# Protein changes in human IMR90 lung fibroblasts at replicative senescence compared with proliferating cells [1-196 of 785]

IMR90 human embryonic lung fibroblasts were passaged until they had undergone more than 60 population doublings, by which point most cells had entered replicative senescence. Replicative senescence is an irreversible cell-cycle arrest driven mainly by telomere shortening. These late-passage cells were compared with early-passage proliferating cells (fewer than 32 doublings), using whole-cell lysates that were also the input for an anti-SUMO2/3 pull-down.

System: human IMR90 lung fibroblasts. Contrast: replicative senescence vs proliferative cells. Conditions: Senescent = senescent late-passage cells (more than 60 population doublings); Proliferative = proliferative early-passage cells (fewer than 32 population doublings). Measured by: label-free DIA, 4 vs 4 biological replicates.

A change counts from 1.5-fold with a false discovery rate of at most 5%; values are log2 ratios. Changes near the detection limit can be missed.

Of 8001 proteins compared, 310 were higher and 475 lower in “Senescent” than in “Proliferative”.

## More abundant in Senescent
* COMTD1, Catechol O-methyltransferase domain-containing protein 1 [Q86VU5] — +4.5, 4/4 agree, q=3e-06
* PTGS1, Prostaglandin G/H synthase 1 [P23219] — +2.6, 4/4 agree, q=5e-08
* SFRP1, Secreted frizzled-related protein 1 [Q8N474] — +2.3, 4/4 agree, q=3e-08
* COL11A1, Collagen alpha-1(XI) chain [P12107] — +2.3, 4/4 agree, q=7e-07
* QPRT, Nicotinate-nucleotide pyrophosphorylase [carboxylating] [Q15274] — +2.1, 4/4 agree, q=2e-07
* CALB2, Calretinin [P22676] — +2.0, 4/4 agree, q=1e-06
* HMGXB3, HMG domain-containing protein 3 [Q12766] — +1.7, 2/2 agree, q=0.001
* TNFAIP2, Tumor necrosis factor alpha-induced protein 2 [Q03169] — +1.6, 4/4 agree, q=4e-07
* STARD5, StAR-related lipid transfer protein 5 [Q9NSY2] — +1.6, 4/4 agree, q=1e-05
* GPNMB, Transmembrane glycoprotein NMB [Q14956] — +1.5, 4/4 agree, q=0.0001
* BAIAP2L1, BAR/IMD domain-containing adapter protein 2-like 1 [Q9UHR4] — +1.4, 4/4 agree, q=1e-05
* ITPR3, Inositol 1,4,5-trisphosphate-gated calcium channel ITPR3 [Q14573] — +1.4, 4/4 agree, q=5e-08
* CARD16, Caspase recruitment domain-containing protein 16 [Q5EG05] — +1.4, 4/4 agree, q=7e-07
* PROSER2, Proline and serine-rich protein 2 [Q86WR7] — +1.4, 4/4 agree, q=0.002
* PIK3IP1, Phosphoinositide-3-kinase-interacting protein 1 [Q96FE7] — +1.4, 4/4 agree, q=0.005
* CMC1, COX assembly mitochondrial protein homolog [Q7Z7K0] — +1.4, 4/4 agree, q=0.001
* NAA80, N-alpha-acetyltransferase 80 [Q93015] — +1.3, 4/4 agree, q=0.003
* TSPAN10, Tetraspanin-10 [Q9H1Z9] — +1.3, 4/4 agree, q=2e-05
* CD55, Complement decay-accelerating factor [P08174] — +1.3, 4/4 agree, q=0.0006
* MAP3K1, Mitogen-activated protein kinase kinase kinase 1 [Q13233] — +1.2, 4/4 agree, q=0.006
* OPLAH, 5-oxoprolinase [O14841] — +1.2, 4/4 agree, q=3e-05
* SERPINB2, Plasminogen activator inhibitor 2 [P05120] — +1.2, 4/4 agree, q=9e-06
* FN3K, Fructosamine-3-kinase [Q9H479] — +1.2, 4/4 agree, q=3e-06
* PORCN, Protein-serine O-palmitoleoyltransferase porcupine [Q9H237] — +1.2, 4/4 agree, q=0.002
* PCTP, Phosphatidylcholine transfer protein [Q9UKL6] — +1.2, 4/4 agree, q=0.03
* MME, Neprilysin [P08473] — +1.2, 4/4 agree, q=7e-07
* OXTR, Oxytocin receptor [P30559] — +1.2, 4/4 agree, q=0.0003
* CPNE7, Copine-7 [Q9UBL6] — +1.2, 4/4 agree, q=4e-06
* CASS4, Cas scaffolding protein family member 4 [Q9NQ75] — +1.1, 4/4 agree, q=2e-06
* FBXL8, F-box/LRR-repeat protein 8 [Q96CD0] — +1.1, 4/4 agree, q=0.0001
* CPPED1, Serine/threonine-protein phosphatase CPPED1 [Q9BRF8] — +1.1, 4/4 agree, q=7e-07
* LPIN3, Phosphatidate phosphatase LPIN3 [Q9BQK8] — +1.1, 4/4 agree, q=0.0005
* EFNB2, Ephrin-B2 [P52799] — +1.1, 4/4 agree, q=0.01
* LAMA4, Laminin subunit alpha-4 [Q16363] — +1.1, 4/4 agree, q=0.0003
* TPD52L1, Tumor protein D53 [Q16890] — +1.1, 4/4 agree, q=0.0001
* ERAP2, Endoplasmic reticulum aminopeptidase 2 [Q6P179] — +1.1, 4/4 agree, q=4e-07
* KIAA1217, Sickle tail protein homolog [Q5T5P2] — +1.1, 4/4 agree, q=0.0008
* PLCB4, 1-phosphatidylinositol 4,5-bisphosphate phosphodiesterase beta-4 [Q15147] — +1.1, 4/4 agree, q=3e-06
* TPCN1, Two pore channel protein 1 [Q9ULQ1] — +1.0, 4/4 agree, q=0.0006
* F3, Tissue factor [P13726] — +1.0, 4/4 agree, q=2e-05
* IFIT1, Antiviral innate immune response effector IFIT1 [P09914] — +1.0, 4/4 agree, q=1e-05
* PGM5, Phosphoglucomutase-like protein 5 [Q15124] — +1.0, 4/4 agree, q=7e-07
* TRIM22, E3 ubiquitin-protein ligase TRIM22 [Q8IYM9] — +1.0, 4/4 agree, q=1e-06
* HMGA2, High mobility group AT-hook 2 [F5H2A4] — +1.0, 4/4 agree, q=4e-07
* COL7A1, Collagen alpha-1(VII) chain [Q02388] — +1.0, 4/4 agree, q=1e-05
* FGGY, FGGY carbohydrate kinase domain-containing protein [Q96C11] — +1.0, 4/4 agree, q=0.0004
* PFKFB4, 6-phosphofructo-2-kinase/fructose-2,6-bisphosphatase 4 [Q16877] — +1.0, 4/4 agree, q=0.0009
* CRYBG1, Beta/gamma crystallin domain-containing protein 1 [Q9Y4K1] — +1.0, 4/4 agree, q=1e-05
* ARHGEF6, Rho guanine nucleotide exchange factor 6 [Q15052] — +1.0, 4/4 agree, q=8e-05
* NCAM2, Neural cell adhesion molecule 2 [O15394] — +1.0, 4/4 agree, q=0.002
* BAALC, Brain and acute leukemia cytoplasmic protein [Q8WXS3] — +1.0, 3/3 agree, q=0.01
* PHETA1, Sesquipedalian-1 [Q8N4B1] — +1.0, 4/4 agree, q=0.03
* HSPA4L, Heat shock 70 kDa protein 4L [O95757] — +1.0, 4/4 agree, q=9e-07
* EPHX4, Epoxide hydrolase 4 [Q8IUS5] — +1.0, 4/4 agree, q=0.006
* S100A6, Protein S100-A6 [P06703] — +1.0, 4/4 agree, q=6e-05
* RAB3IL1, Guanine nucleotide exchange factor for Rab-3A [Q8TBN0] — +1.0, 4/4 agree, q=0.01
* TMEM184C, Transmembrane protein 184C [Q9NVA4] — +0.9, 4/4 agree, q=0.0001
* ZMAT3, Zinc finger matrin-type protein 3 [Q9HA38] — +0.9, 4/4 agree, q=0.01
* OXR1, Oxidation resistance protein 1 [Q8N573] — +0.9, 4/4 agree, q=1e-06
* ERICH5, Glutamate-rich protein 5 [Q6P6B1] — +0.9, 4/4 agree, q=0.002
* TRPV4, Transient receptor potential cation channel subfamily V member 4 [Q9HBA0] — +0.9, 4/4 agree, q=0.0007
* CPA4, Carboxypeptidase A4 [Q9UI42] — +0.9, 4/4 agree, q=4e-07
* DNASE1L1, Deoxyribonuclease-1-like 1 [P49184] — +0.9, 4/4 agree, q=0.0007
* PDK1, [Pyruvate dehydrogenase (acetyl-transferring)] kinase isozyme 1, mitochondrial [Q15118] — +0.9, 4/4 agree, q=6e-06
* CDKN1A, Cyclin-dependent kinase inhibitor 1 [P38936] — +0.9, 4/4 agree, q=7e-07
* SGIP1, SH3-containing GRB2-like protein 3-interacting protein 1 [A0A804HHZ7] — +0.9, 4/4 agree, q=0.0002
* ANKRD35, Ankyrin repeat domain-containing protein 35 [Q8N283] — +0.9, 4/4 agree, q=0.04
* FAM210B, Protein FAM210B, mitochondrial [Q96KR6] — +0.9, 4/4 agree, q=0.0006
* BBS2, BBSome complex member BBS2 [Q9BXC9] — +0.9, 4/4 agree, q=0.03
* IFIT3, Interferon-induced protein with tetratricopeptide repeats 3 [O14879] — +0.9, 4/4 agree, q=8e-06
* BTBD8, BTB/POZ domain-containing protein 8 [Q5XKL5] — +0.9, 4/4 agree, q=0.0007
* ATP5IF1, ATPase inhibitor, mitochondrial [Q9UII2] — +0.9, 4/4 agree, q=8e-06

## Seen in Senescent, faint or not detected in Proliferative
* TRIM6-TRIM34, RING-type E3 ubiquitin transferase [B2RNG4] — 4/4 replicates
* NLRP3, NACHT, LRR and PYD domains-containing protein 3 [Q96P20] — 4/4 replicates
* DYSF, Dysferlin [O75923] — 4/4 replicates
* COX14, Cytochrome c oxidase assembly protein COX14 [Q96I36] — 4/4 replicates
* SLC6A15, Sodium-dependent neutral amino acid transporter B(0)AT2 [Q9H2J7] — 4/4 replicates
* RAB27B, Ras-related protein Rab-27B [O00194] — 4/4 replicates
* ALDH5A1, Succinate-semialdehyde dehydrogenase, mitochondrial [P51649] — 4/4 replicates
* NMES1, Normal mucosa of esophagus-specific gene 1 protein [Q9C002] — 4/4 replicates
* TMEM129, E3 ubiquitin-protein ligase TM129 [A0AVI4] — 4/4 replicates
* SHANK2, SH3 and multiple ankyrin repeat domains protein 2 [Q9UPX8] — 4/4 replicates
* ELFN1, Protein ELFN1 [P0C7U0] — 4/4 replicates
* KCNJ2, Inward rectifier potassium channel 2 [P63252] — 4/4 replicates
* GRK5, G protein-coupled receptor kinase 5 [P34947] — 4/4 replicates
* TXNIP, Thioredoxin-interacting protein [Q9H3M7] — 4/4 replicates
* AFG1L, AFG1-like ATPase [Q8WV93] — 4/4 replicates
* SEC16B, Protein transport protein Sec16B [Q96JE7] — 4/4 replicates
* BTD, Biotinidase [P43251] — 4/4 replicates
* ABAT, 4-aminobutyrate aminotransferase, mitochondrial [P80404] — 4/4 replicates
* TMEM130, Transmembrane protein 130 [Q8N3G9] — 4/4 replicates
* THEMIS2, Protein THEMIS2 [Q5TEJ8] — 4/4 replicates
* OTUB2, Ubiquitin thioesterase OTUB2 [Q96DC9] — 4/4 replicates
* SLC25A35, Solute carrier family 25 member 35 [Q3KQZ1] — 4/4 replicates

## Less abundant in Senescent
* KRT7, Keratin, type II cytoskeletal 7 [P08729] — -3.3, 3/3 agree, q=2e-07
* PRXL2A, Peroxiredoxin-like 2A [Q9BRX8] — -3.1, 4/4 agree, q=4e-07
* KRT18, Keratin, type I cytoskeletal 18 [P05783] — -2.4, 4/4 agree, q=9e-08
* SLC38A5, Sodium-coupled neutral amino acid transporter 5 [Q8WUX1] — -2.3, 3/3 agree, q=2e-05
* BEND3, BEN domain-containing protein 3 [Q5T5X7] — -2.2, 3/3 agree, q=0.0002
* DES, Desmin [P17661] — -2.1, 4/4 agree, q=4e-07
* CGAS, Cyclic GMP-AMP synthase [Q8N884] — -2.1, 2/2 agree, q=0.005
* LYN, Tyrosine-protein kinase Lyn [P07948] — -2.1, 2/2 agree, q=3e-05
* PDE1C, Dual specificity calcium/calmodulin-dependent 3',5'-cyclic nucleotide phosphodiesterase 1C [Q14123] — -2.0, 4/4 agree, q=2e-07
* TP53I11, Tumor protein p53-inducible protein 11 [O14683] — -2.0, 4/4 agree, q=1e-05
* AMIGO2, Amphoterin-induced protein 2 [Q86SJ2] — -1.9, 4/4 agree, q=5e-07
* PCDHGA11, Protocadherin gamma-A11 [Q9Y5H2] — -1.9, 2/2 agree, q=0.001
* ENDOD1, Endonuclease domain-containing 1 protein [O94919] — -1.8, 4/4 agree, q=7e-07
* CCNA2, Cyclin-A2 [P20248] — -1.7, 4/4 agree, q=1e-05
* QNG1, Queuosine 5'-phosphate N-glycosylase/hydrolase [Q5T6V5] — -1.7, 4/4 agree, q=7e-07
* CRMP1, Dihydropyrimidinase-related protein 1 [Q14194] — -1.6, 4/4 agree, q=4e-07
* APBA2, Amyloid-beta A4 precursor protein-binding family A member 2 [Q99767] — -1.5, 4/4 agree, q=8e-05
* GMNN, Geminin [O75496] — -1.5, 3/3 agree, q=7e-05
* DTL, Denticleless protein homolog [Q9NZJ0] — -1.5, 4/4 agree, q=1e-05
* ATAD2, ATPase family AAA domain-containing protein 2 [Q6PL18] — -1.5, 4/4 agree, q=5e-06
* CDC20, Cell division cycle protein 20 homolog [Q12834] — -1.5, 4/4 agree, q=4e-05
* SLC7A14, Solute carrier family 7 member 14 [Q8TBB6] — -1.5, 3/3 agree, q=2e-05
* TIPIN, TIMELESS-interacting protein [Q9BVW5] — -1.5, 2/2 agree, q=0.0003
* CIT, Citron Rho-interacting kinase [O14578] — -1.5, 4/4 agree, q=3e-06
* NUSAP1, Nucleolar and spindle-associated protein 1 [Q9BXS6] — -1.4, 4/4 agree, q=5e-05
* BDKRB1, B1 bradykinin receptor [P46663] — -1.4, 4/4 agree, q=2e-06
* THBS2, Thrombospondin-2 [P35442] — -1.4, 4/4 agree, q=0.0007
* ORC6, Origin recognition complex subunit 6 [Q9Y5N6] — -1.4, 3/3 agree, q=9e-05
* SEL1L3, Protein sel-1 homolog 3 [Q68CR1] — -1.4, 2/2 agree, q=0.0005
* KIFC1, Kinesin-like protein KIFC1 [Q9BW19] — -1.4, 4/4 agree, q=2e-06
* UHRF1, E3 ubiquitin-protein ligase UHRF1 [Q96T88] — -1.4, 4/4 agree, q=2e-06
* ARF3, ADP-ribosylation factor 3 [P61204] — -1.4, 2/2 agree, q=0.002
* CTHRC1, Collagen triple helix repeat-containing protein 1 [Q96CG8] — -1.4, 4/4 agree, q=1e-06
* PCLAF, PCNA-associated factor [Q15004] — -1.4, 4/4 agree, q=3e-05
* KIF22, Kinesin-like protein KIF22 [Q14807] — -1.3, 4/4 agree, q=2e-05
* KNL1, Outer kinetochore KNL1 complex subunit KNL1 [Q8NG31] — -1.3, 3/3 agree, q=0.003
* TLE3, Transducin-like enhancer protein 3 [Q04726] — -1.3, 4/4 agree, q=4e-05
* RFLNB, Refilin-B [Q8N5W9] — -1.3, 4/4 agree, q=2e-06
* SLC12A7, Solute carrier family 12 member 7 [Q9Y666] — -1.3, 4/4 agree, q=7e-06
* UBE2C, Ubiquitin-conjugating enzyme E2 C [O00762] — -1.3, 4/4 agree, q=1e-05
* ADGRG6, Adhesion G-protein coupled receptor G6 [Q86SQ4] — -1.3, 4/4 agree, q=2e-05
* PWWP3A, PWWP domain-containing DNA repair factor 3A [Q2TAK8] — -1.3, 2/2 agree, q=0.003
* KIF11, Kinesin-like protein KIF11 [P52732] — -1.3, 4/4 agree, q=8e-06
* SLC6A6, Sodium- and chloride-dependent taurine transporter [P31641] — -1.3, 4/4 agree, q=2e-07
* STEAP1, STEAP1 protein [Q9UHE8] — -1.3, 4/4 agree, q=4e-05
* PHF19, PHD finger protein 19 [Q5T6S3] — -1.3, 4/4 agree, q=0.003
* IRF6, Interferon regulatory factor 6 [O14896] — -1.3, 4/4 agree, q=6e-05
* MASTL, Serine/threonine-protein kinase greatwall [Q96GX5] — -1.3, 4/4 agree, q=0.0003
* WDR76, WD repeat-containing protein 76 [Q9H967] — -1.3, 4/4 agree, q=8e-06
* ARHGAP11A, Rho GTPase-activating protein 11A [Q6P4F7] — -1.3, 3/3 agree, q=0.0002
* TPX2, Targeting protein for Xklp2 [Q9ULW0] — -1.2, 4/4 agree, q=2e-06
* CRYAB, Alpha-crystallin B chain [P02511] — -1.2, 4/4 agree, q=4e-05
* CKAP2, Cytoskeleton-associated protein 2 [Q8WWK9] — -1.2, 4/4 agree, q=5e-05
* CKS1B, Cyclin-dependent kinases regulatory subunit 1 [P61024] — -1.2, 4/4 agree, q=5e-05
* HELLS, Lymphoid-specific helicase [Q9NRZ9] — -1.2, 4/4 agree, q=2e-06
* RAD51AP1, RAD51-associated protein 1 [Q96B01] — -1.2, 4/4 agree, q=0.0003
* MKI67, Proliferation marker protein Ki-67 [P46013] — -1.2, 4/4 agree, q=1e-05
* CDC45, Cell division control protein 45 homolog [O75419] — -1.2, 4/4 agree, q=2e-05
* NQO1, NAD(P)H dehydrogenase [quinone] 1 [P15559] — -1.2, 4/4 agree, q=2e-06
* HMMR, Hyaluronan mediated motility receptor [O75330] — -1.2, 4/4 agree, q=9e-06
* CDH6, Cadherin-6 [P55285] — -1.2, 4/4 agree, q=5e-06
* AURKB, Aurora kinase B [Q96GD4] — -1.2, 4/4 agree, q=3e-05
* SKA1, SKA complex subunit 1 [Q96BD8] — -1.2, 4/4 agree, q=5e-05
* CCNB1, G2/mitotic-specific cyclin-B1 [P14635] — -1.2, 4/4 agree, q=4e-05
* KIF20A, Kinesin-like protein KIF20A [O95235] — -1.2, 4/4 agree, q=7e-06
* PRR11, Proline-rich protein 11 [Q96HE9] — -1.2, 4/4 agree, q=6e-05
* SCLT1, Sodium channel and clathrin linker 1 [Q96NL6] — -1.2, 4/4 agree, q=0.01
* ITGA1, Integrin alpha-1 [P56199] — -1.2, 4/4 agree, q=2e-07
* MAB21L2, Protein mab-21-like 2 [Q9Y586] — -1.2, 3/3 agree, q=0.0006
* CLDN4, Claudin-4 [O14493] — -1.2, 4/4 agree, q=0.0003
* CYGB, Cytoglobin [Q8WWM9] — -1.2, 4/4 agree, q=4e-05
* ZFHX4, Zinc finger homeobox protein 4 [Q86UP3] — -1.2, 4/4 agree, q=1e-05
* TK1, Thymidine kinase, cytosolic [P04183] — -1.2, 4/4 agree, q=3e-05

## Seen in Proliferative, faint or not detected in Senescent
* TUBA4B, Tubulin-like protein alpha-4B [Q9H853] — 4/4 replicates
* ADAM12, Disintegrin and metalloproteinase domain-containing protein 12 [O43184] — 4/4 replicates
* NDN, Necdin [Q99608] — 4/4 replicates
* LRP5, Low-density lipoprotein receptor-related protein 5 [O75197] — 4/4 replicates
* DSG2, Desmoglein-2 [Q14126] — 4/4 replicates
* MIS12, Protein MIS12 homolog [Q9H081] — 4/4 replicates
* RBP1, Retinol-binding protein 1 [P09455] — 4/4 replicates
* TMEM18, Transmembrane protein 18 [Q96B42] — 4/4 replicates
* GSTM5, Glutathione S-transferase Mu 5 [P46439] — 4/4 replicates
* ITGA11, Integrin alpha-11 [Q9UKX5] — 4/4 replicates
* DDX11, ATP-dependent DNA helicase DDX11 [Q96FC9] — 4/4 replicates
* XRCC3, DNA repair protein XRCC3 [O43542] — 4/4 replicates
* ROR2, Tyrosine-protein kinase transmembrane receptor ROR2 [Q01974] — 4/4 replicates
* CC2D2A, Coiled-coil and C2 domain-containing protein 2A [Q9P2K1] — 4/4 replicates
* MAML2, Mastermind-like protein 2 [Q8IZL2] — 4/4 replicates
* HIC1, Hypermethylated in cancer 1 protein [Q14526] — 4/4 replicates
* BARD1, BRCA1-associated RING domain protein 1 [Q99728] — 4/4 replicates
* RNF26, E3 ubiquitin-protein ligase RNF26 [Q9BY78] — 4/4 replicates
* ESCO2, N-acetyltransferase ESCO2 [Q56NI9] — 4/4 replicates
* CDC25B, M-phase inducer phosphatase 2 [P30305] — 4/4 replicates
* VGLL4, Transcription cofactor vestigial-like protein 4 [Q14135] — 4/4 replicates
* GANC, Neutral alpha-glucosidase C [Q8TET4] — 4/4 replicates
* MIS18BP1, Mis18-binding protein 1 [Q6P0N0] — 4/4 replicates
* DGKI, Diacylglycerol kinase iota [O75912] — 4/4 replicates
* CDCA7, Cell division cycle-associated protein 7 [Q9BWT1] — 4/4 replicates
* HEPH, Hephaestin [Q9BQS7] — 4/4 replicates
* TMEM242, Transmembrane protein 242 [Q9NWH2] — 4/4 replicates
* KCTD15, BTB/POZ domain-containing protein KCTD15 [Q96SI1] — 4/4 replicates
* CARMIL2, Capping protein, Arp2/3 and myosin-I linker protein 2 [Q6F5E8] — 4/4 replicates

Proteins needed for DNA replication and mitosis are lower in the senescent cells, including cyclin A2, CDC20, geminin, DTL, ORC6, TOPBP1 and RAD51, as expected when cells stop dividing. Histones and other chromosomal proteins also tend to be lower. Proteins linked to senescence rise, including GPNMB and SERPINB2, and late-passage cultures are a mix of senescent and still-cycling cells. The four replicates per group are cultures split from one thawed aliquot of a single culture line, not independent individuals.